Secreted proteins of cultured normal human dermal fibroblasts (rows 1–135 of 2431)

Normal human dermal fibroblasts were kept in serum-free medium for a day, and the proteins released into the medium were collected. Because no serum was added, the medium mainly holds what the cells secrete, shed or release.

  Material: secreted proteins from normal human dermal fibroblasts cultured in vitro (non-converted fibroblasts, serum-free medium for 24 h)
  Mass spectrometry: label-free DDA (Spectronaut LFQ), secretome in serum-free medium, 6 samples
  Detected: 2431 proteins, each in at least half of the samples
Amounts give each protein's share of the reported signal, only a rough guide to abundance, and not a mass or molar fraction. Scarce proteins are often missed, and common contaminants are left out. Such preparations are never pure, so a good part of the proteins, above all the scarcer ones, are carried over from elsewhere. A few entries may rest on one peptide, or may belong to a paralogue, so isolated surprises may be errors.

{"Gene": "FN1", "Description": "Fibronectin", "Amount (%)": 2.7, "Usual location": "secreted and extracellular space"}
{"Gene": "MMP1", "Description": "Interstitial collagenase", "Amount (%)": 2.3, "Usual location": "secreted and extracellular space"}
{"Gene": "MMP2", "Description": "72 kDa type IV collagenase", "Amount (%)": 1.7, "Usual location": "secreted and extracellular space"}
{"Gene": "VIM", "Description": "Vimentin", "Amount (%)": 1.6, "Usual location": "cytoplasm and cytoskeleton"}
{"Gene": "ACTB/ACTG1", "Description": "Actin, cytoplasmic 1", "Amount (%)": 1.5, "Usual location": "cytoplasm and cytoskeleton"}
{"Gene": "MMP3", "Description": "Stromelysin-1", "Amount (%)": 1.4, "Usual location": "secreted and extracellular space"}
{"Gene": "TGFBI", "Description": "Transforming growth factor-beta-induced protein ig-h3", "Amount (%)": 1, "Usual location": "secreted and extracellular space"}
{"Gene": "SERPINE1", "Description": "Plasminogen activator inhibitor 1", "Amount (%)": 1, "Usual location": "secreted"}
{"Gene": "LDHA", "Description": "L-lactate dehydrogenase A chain", "Amount (%)": 0.98, "Usual location": "cytoplasm"}
{"Gene": "ANPEP", "Description": "Aminopeptidase N", "Amount (%)": 0.83, "Usual location": "cell membrane"}
{"Gene": "PDLIM1", "Description": "PDZ and LIM domain protein 1", "Amount (%)": 0.73, "Usual location": "cytoplasm and cytoskeleton"}
{"Gene": "COL1A1", "Description": "Collagen alpha-1(I) chain", "Amount (%)": 0.73, "Usual location": "secreted and extracellular space"}
{"Gene": "NAMPT", "Description": "Nicotinamide phosphoribosyltransferase", "Amount (%)": 0.69, "Usual location": "nucleus and cytoplasm"}
{"Gene": "CTSD", "Description": "Cathepsin D", "Amount (%)": 0.68, "Usual location": "lysosome and melanosome"}
{"Gene": "ACTN1", "Description": "Alpha-actinin-1", "Amount (%)": 0.65, "Usual location": "cytoplasm and cytoskeleton"}
{"Gene": "COL1A2", "Description": "Collagen alpha-2(I) chain", "Amount (%)": 0.62, "Usual location": "secreted and extracellular space"}
{"Gene": "FBLN1", "Description": "Fibulin-1", "Amount (%)": 0.61, "Usual location": "secreted and extracellular space"}
{"Gene": "DCN", "Description": "Decorin", "Amount (%)": 0.59, "Usual location": "secreted and extracellular space"}
{"Gene": "ANXA2", "Description": "Annexin A2", "Amount (%)": 0.57, "Usual location": "secreted and extracellular space"}
{"Gene": "ANXA5", "Description": "Annexin A5", "Amount (%)": 0.56, "Usual location": ""}
{"Gene": "ANXA1", "Description": "Annexin A1", "Amount (%)": 0.54, "Usual location": "nucleus and cytoplasm"}
{"Gene": "THBS1", "Description": "Thrombospondin-1", "Amount (%)": 0.53, "Usual location": "secreted and cell surface"}
{"Gene": "SERPINE2", "Description": "Glia-derived nexin", "Amount (%)": 0.53, "Usual location": "secreted and extracellular space"}
{"Gene": "BGN", "Description": "Biglycan", "Amount (%)": 0.52, "Usual location": "secreted and extracellular space"}
{"Gene": "CALU", "Description": "Calumenin", "Amount (%)": 0.52, "Usual location": "endoplasmic reticulum and Golgi"}
{"Gene": "CTSL", "Description": "Procathepsin L", "Amount (%)": 0.52, "Usual location": "lysosome and apical cell membrane"}
{"Gene": "CTSB", "Description": "Cathepsin B", "Amount (%)": 0.51, "Usual location": "lysosome and melanosome"}
{"Gene": "PKM", "Description": "Pyruvate kinase PKM", "Amount (%)": 0.5, "Usual location": "cytoplasm and nucleus"}
{"Gene": "FSTL1", "Description": "Follistatin-related protein 1", "Amount (%)": 0.49, "Usual location": "secreted"}
{"Gene": "COL6A3", "Description": "Collagen alpha-3(VI) chain", "Amount (%)": 0.48, "Usual location": "secreted and extracellular space"}
{"Gene": "PFN1", "Description": "Profilin-1", "Amount (%)": 0.48, "Usual location": "cytoplasm and cytoskeleton"}
{"Gene": "LUM", "Description": "Lumican", "Amount (%)": 0.48, "Usual location": "secreted and extracellular space"}
{"Gene": "COL6A1", "Description": "Collagen alpha-1(VI) chain", "Amount (%)": 0.46, "Usual location": "secreted and extracellular space"}
{"Gene": "PPIA", "Description": "Peptidyl-prolyl cis-trans isomerase A", "Amount (%)": 0.45, "Usual location": "cytoplasm and secreted"}
{"Gene": "CALR", "Description": "Calreticulin", "Amount (%)": 0.44, "Usual location": "endoplasmic reticulum and cytoplasm"}
{"Gene": "ENPP2", "Description": "Autotaxin", "Amount (%)": 0.43, "Usual location": "secreted"}
{"Gene": "NUCB1", "Description": "Nucleobindin-1", "Amount (%)": 0.43, "Usual location": "Golgi and cytoplasm"}
{"Gene": "P4HB", "Description": "Protein disulfide-isomerase", "Amount (%)": 0.43, "Usual location": "endoplasmic reticulum and melanosome"}
{"Gene": "LMNA", "Description": "Prelamin-A/C", "Amount (%)": 0.41, "Usual location": "nucleus and nucleoplasm"}
{"Gene": "S100A4", "Description": "Protein S100-A4", "Amount (%)": 0.41, "Usual location": "secreted and nucleus"}
{"Gene": "POSTN", "Description": "Periostin", "Amount (%)": 0.41, "Usual location": "Golgi and secreted"}
{"Gene": "TPM4", "Description": "Tropomyosin alpha-4 chain", "Amount (%)": 0.4, "Usual location": "cytoplasm and cytoskeleton"}
{"Gene": "COMP", "Description": "Cartilage oligomeric matrix protein", "Amount (%)": 0.4, "Usual location": "secreted and extracellular space"}
{"Gene": "ENO1", "Description": "Alpha-enolase", "Amount (%)": 0.39, "Usual location": "cytoplasm and cell membrane"}
{"Gene": "HEXB", "Description": "Beta-hexosaminidase subunit beta", "Amount (%)": 0.39, "Usual location": "lysosome and cytoplasmic vesicle"}
{"Gene": "HTRA1", "Description": "Serine protease HTRA1", "Amount (%)": 0.37, "Usual location": "cell membrane and secreted"}
{"Gene": "COL6A2", "Description": "Collagen alpha-2(VI) chain", "Amount (%)": 0.36, "Usual location": "secreted and extracellular space"}
{"Gene": "IGFBP7", "Description": "Insulin-like growth factor-binding protein 7", "Amount (%)": 0.36, "Usual location": "secreted"}
{"Gene": "PSAP", "Description": "Prosaposin", "Amount (%)": 0.35, "Usual location": "lysosome and secreted"}
{"Gene": "FBN1", "Description": "Fibrillin-1", "Amount (%)": 0.35, "Usual location": "secreted and extracellular space"}
{"Gene": "TPI1", "Description": "Triosephosphate isomerase", "Amount (%)": 0.35, "Usual location": "cytoplasm"}
{"Gene": "EEF1A1/EEF1A1P5", "Description": "Elongation factor 1-alpha 1", "Amount (%)": 0.34, "Usual location": "cytoplasm and nucleus"}
{"Gene": "YWHAE", "Description": "14-3-3 protein epsilon", "Amount (%)": 0.34, "Usual location": "nucleus and cytoplasm"}
{"Gene": "GAPDH", "Description": "Glyceraldehyde-3-phosphate dehydrogenase", "Amount (%)": 0.34, "Usual location": "cytoplasm and cytosol"}
{"Gene": "PPIB", "Description": "Peptidyl-prolyl cis-trans isomerase B", "Amount (%)": 0.34, "Usual location": "virion and endoplasmic reticulum"}
{"Gene": "FLNC", "Description": "Filamin-C", "Amount (%)": 0.33, "Usual location": "cytoplasm and membrane"}
{"Gene": "C1S", "Description": "Complement C1s subcomponent", "Amount (%)": 0.32, "Usual location": "secreted and cell surface"}
{"Gene": "HSPB1", "Description": "Heat shock protein beta-1", "Amount (%)": 0.32, "Usual location": "cytoplasm and nucleus"}
{"Gene": "PDIA3", "Description": "Protein disulfide-isomerase A3", "Amount (%)": 0.31, "Usual location": "endoplasmic reticulum and melanosome"}
{"Gene": "NME2", "Description": "Nucleoside diphosphate kinase B", "Amount (%)": 0.31, "Usual location": "cytoplasm and cell projection"}
{"Gene": "FLNA", "Description": "Filamin-A", "Amount (%)": 0.31, "Usual location": "cytoplasm and cell cortex"}
{"Gene": "YWHAZ", "Description": "14-3-3 protein zeta/delta", "Amount (%)": 0.3, "Usual location": "cytoplasm and melanosome"}
{"Gene": "RPS7", "Description": "Small ribosomal subunit protein eS7", "Amount (%)": 0.29, "Usual location": "cytoplasm and cytoskeleton"}
{"Gene": "PGAM1", "Description": "Phosphoglycerate mutase 1", "Amount (%)": 0.29, "Usual location": ""}
{"Gene": "ASAH1", "Description": "Acid ceramidase", "Amount (%)": 0.29, "Usual location": "lysosome and secreted"}
{"Gene": "FLNB", "Description": "Filamin-B", "Amount (%)": 0.28, "Usual location": "cytoplasm and cell cortex"}
{"Gene": "PRDX1", "Description": "Peroxiredoxin-1", "Amount (%)": 0.28, "Usual location": "cytoplasm and melanosome"}
{"Gene": "HSPA5", "Description": "Endoplasmic reticulum chaperone BiP", "Amount (%)": 0.27, "Usual location": "endoplasmic reticulum and melanosome"}
{"Gene": "RDX", "Description": "Radixin", "Amount (%)": 0.27, "Usual location": "cell membrane and cytoplasm"}
{"Gene": "TAGLN", "Description": "Transgelin", "Amount (%)": 0.27, "Usual location": "cytoplasm"}
{"Gene": "TNC", "Description": "Tenascin", "Amount (%)": 0.27, "Usual location": "secreted and extracellular space"}
{"Gene": "THBS2", "Description": "Thrombospondin-2", "Amount (%)": 0.27, "Usual location": ""}
{"Gene": "PLXND1", "Description": "Plexin-D1", "Amount (%)": 0.26, "Usual location": "cell membrane and cell projection"}
{"Gene": "ACTN4", "Description": "Alpha-actinin-4", "Amount (%)": 0.26, "Usual location": "nucleus and cytoplasm"}
{"Gene": "PSG5", "Description": "Pregnancy-specific beta-1-glycoprotein 5", "Amount (%)": 0.26, "Usual location": "secreted"}
{"Gene": "ALDOA", "Description": "Fructose-bisphosphate aldolase A", "Amount (%)": 0.26, "Usual location": "cytoplasm and myofibril"}
{"Gene": "HSPA8", "Description": "Heat shock cognate 71 kDa protein", "Amount (%)": 0.26, "Usual location": "cytoplasm and melanosome"}
{"Gene": "IGFBP3", "Description": "Insulin-like growth factor-binding protein 3", "Amount (%)": 0.26, "Usual location": "secreted and nucleus"}
{"Gene": "TAGLN2", "Description": "Transgelin-2", "Amount (%)": 0.25, "Usual location": ""}
{"Gene": "SPON2", "Description": "Spondin-2", "Amount (%)": 0.25, "Usual location": "secreted and extracellular space"}
{"Gene": "ACTA2", "Description": "Actin, aortic smooth muscle", "Amount (%)": 0.25, "Usual location": "cytoplasm and cytoskeleton"}
{"Gene": "PAM", "Description": "Peptidyl-glycine alpha-amidating monooxygenase", "Amount (%)": 0.24, "Usual location": "cytoplasmic vesicle and secretory vesicle membrane"}
{"Gene": "LGALS3", "Description": "Galectin-3", "Amount (%)": 0.24, "Usual location": "cytoplasm and nucleus"}
{"Gene": "GNS", "Description": "N-acetylglucosamine-6-sulfatase", "Amount (%)": 0.24, "Usual location": "lysosome"}
{"Gene": "CRYZ", "Description": "Quinone oxidoreductase", "Amount (%)": 0.24, "Usual location": "cytoplasm"}
{"Gene": "ALDH7A1", "Description": "Alpha-aminoadipic semialdehyde dehydrogenase", "Amount (%)": 0.24, "Usual location": "cytoplasm and cytosol"}
{"Gene": "DPYSL2", "Description": "Dihydropyrimidinase-related protein 2", "Amount (%)": 0.24, "Usual location": "cytoplasm and cytosol"}
{"Gene": "ISLR", "Description": "Immunoglobulin superfamily containing leucine-rich repeat protein", "Amount (%)": 0.24, "Usual location": "secreted"}
{"Gene": "TIMP1", "Description": "Metalloproteinase inhibitor 1", "Amount (%)": 0.23, "Usual location": "secreted"}
{"Gene": "GSN", "Description": "Gelsolin", "Amount (%)": 0.23, "Usual location": "cytoplasm and cytoskeleton"}
{"Gene": "CST3", "Description": "Cystatin-C", "Amount (%)": 0.23, "Usual location": "secreted"}
{"Gene": "CTSA", "Description": "Lysosomal protective protein", "Amount (%)": 0.23, "Usual location": "lysosome"}
{"Gene": "SPARC", "Description": "SPARC", "Amount (%)": 0.23, "Usual location": "secreted and extracellular space"}
{"Gene": "TPP1", "Description": "Tripeptidyl-peptidase 1", "Amount (%)": 0.22, "Usual location": "lysosome and melanosome"}
{"Gene": "SERPINH1", "Description": "Serpin H1", "Amount (%)": 0.22, "Usual location": "endoplasmic reticulum"}
{"Gene": "TXN", "Description": "Thioredoxin", "Amount (%)": 0.22, "Usual location": "nucleus and cytoplasm"}
{"Gene": "CALM1/CALM2/CALM3", "Description": "Calmodulin-1", "Amount (%)": 0.22, "Usual location": "cytoplasm and cytoskeleton"}
{"Gene": "PEBP1", "Description": "Phosphatidylethanolamine-binding protein 1", "Amount (%)": 0.22, "Usual location": "cytoplasm"}
{"Gene": "GDI2", "Description": "Rab GDP dissociation inhibitor beta", "Amount (%)": 0.21, "Usual location": "cytoplasm and membrane"}
{"Gene": "HSP90AB1", "Description": "Heat shock protein HSP 90-beta", "Amount (%)": 0.21, "Usual location": "cytoplasm and melanosome"}
{"Gene": "B2M", "Description": "Beta-2-microglobulin", "Amount (%)": 0.21, "Usual location": "secreted and cell surface"}
{"Gene": "VCAN", "Description": "Versican core protein", "Amount (%)": 0.21, "Usual location": "secreted and extracellular space"}
{"Gene": "NID1", "Description": "Nidogen-1", "Amount (%)": 0.21, "Usual location": "secreted and extracellular space"}
{"Gene": "CFL1", "Description": "Cofilin-1", "Amount (%)": 0.21, "Usual location": "nucleus and cytoplasm"}
{"Gene": "MSN", "Description": "Moesin", "Amount (%)": 0.21, "Usual location": ""}
{"Gene": "LGALS1", "Description": "Galectin-1", "Amount (%)": 0.21, "Usual location": "secreted and extracellular space"}
{"Gene": "HSPG2", "Description": "Basement membrane-specific heparan sulfate proteoglycan core protein", "Amount (%)": 0.21, "Usual location": "secreted and extracellular space"}
{"Gene": "VCL", "Description": "Vinculin", "Amount (%)": 0.21, "Usual location": "cell membrane and cell junction"}
{"Gene": "GALNT5", "Description": "Polypeptide N-acetylgalactosaminyltransferase 5", "Amount (%)": 0.2, "Usual location": "Golgi"}
{"Gene": "SOD2", "Description": "Superoxide dismutase [Mn], mitochondrial", "Amount (%)": 0.2, "Usual location": "mitochondrion"}
{"Gene": "MYL6", "Description": "Myosin light polypeptide 6", "Amount (%)": 0.2, "Usual location": ""}
{"Gene": "HNRNPA2B1", "Description": "Heterogeneous nuclear ribonucleoproteins A2/B1", "Amount (%)": 0.2, "Usual location": "nucleus and nucleoplasm"}
{"Gene": "GPI", "Description": "Glucose-6-phosphate isomerase", "Amount (%)": 0.2, "Usual location": "cytoplasm and secreted"}
{"Gene": "CTSK", "Description": "Cathepsin K", "Amount (%)": 0.2, "Usual location": "lysosome and secreted"}
{"Gene": "LAMC1", "Description": "Laminin subunit gamma-1", "Amount (%)": 0.2, "Usual location": "secreted and extracellular space"}
{"Gene": "C1R", "Description": "Complement C1r", "Amount (%)": 0.19, "Usual location": ""}
{"Gene": "ANXA6", "Description": "Annexin A6", "Amount (%)": 0.19, "Usual location": "cytoplasm and melanosome"}
{"Gene": "LDHB", "Description": "L-lactate dehydrogenase B chain", "Amount (%)": 0.19, "Usual location": "cytoplasm and mitochondrion"}
{"Gene": "COL16A1", "Description": "Collagen alpha-1(XVI) chain", "Amount (%)": 0.19, "Usual location": "secreted and extracellular space"}
{"Gene": "FTL", "Description": "Ferritin light chain", "Amount (%)": 0.19, "Usual location": "cytoplasmic vesicle and autophagosome"}
{"Gene": "GALM", "Description": "Galactose mutarotase", "Amount (%)": 0.19, "Usual location": "cytoplasm"}
{"Gene": "LAMP1", "Description": "Lysosome-associated membrane glycoprotein 1", "Amount (%)": 0.19, "Usual location": "lysosome and endosome membrane"}
{"Gene": "GPC1", "Description": "Glypican-1", "Amount (%)": 0.18, "Usual location": "cell membrane and endosome"}
{"Gene": "PGK1", "Description": "Phosphoglycerate kinase 1", "Amount (%)": 0.18, "Usual location": "cytoplasm and cytosol"}
{"Gene": "HSP90B1", "Description": "Endoplasmin", "Amount (%)": 0.18, "Usual location": "endoplasmic reticulum and sarcoplasmic reticulum lumen"}
{"Gene": "GSTP1", "Description": "Glutathione S-transferase P", "Amount (%)": 0.18, "Usual location": "cytoplasm and mitochondrion"}
{"Gene": "COL12A1", "Description": "Collagen alpha-1(XII) chain", "Amount (%)": 0.18, "Usual location": "secreted and extracellular space"}
{"Gene": "IGFBP4", "Description": "Insulin-like growth factor-binding protein 4", "Amount (%)": 0.18, "Usual location": "secreted"}
{"Gene": "UCHL1", "Description": "Ubiquitin carboxyl-terminal hydrolase isozyme L1", "Amount (%)": 0.18, "Usual location": "cytoplasm and endoplasmic reticulum"}
{"Gene": "TPM1", "Description": "Tropomyosin alpha-1 chain", "Amount (%)": 0.18, "Usual location": "cytoplasm and cytoskeleton"}
{"Gene": "APP", "Description": "Amyloid-beta precursor protein", "Amount (%)": 0.18, "Usual location": "cell membrane and membrane"}
{"Gene": "S100A6", "Description": "Protein S100-A6", "Amount (%)": 0.18, "Usual location": "nucleus and cytoplasm"}
{"Gene": "CLEC11A", "Description": "C-type lectin domain family 11 member A", "Amount (%)": 0.18, "Usual location": "cytoplasm and secreted"}
{"Gene": "PLBD2", "Description": "Putative phospholipase B-like 2", "Amount (%)": 0.18, "Usual location": "lysosome"}
{"Gene": "AHNAK", "Description": "Neuroblast differentiation-associated protein AHNAK", "Amount (%)": 0.17, "Usual location": "nucleus"}

Extracellular matrix proteins lead the list. These include fibronectin, collagens I and VI, decorin, biglycan and lumican, along with the matrix metalloproteinases MMP1, MMP2 and MMP3 and the protease inhibitor SERPINE1. Intracellular proteins such as vimentin, actin and LDHA also appear, probably released from lysed or dying cells. The six replicates are cultures of the same fibroblast stock grown on different days, not cells from six donors.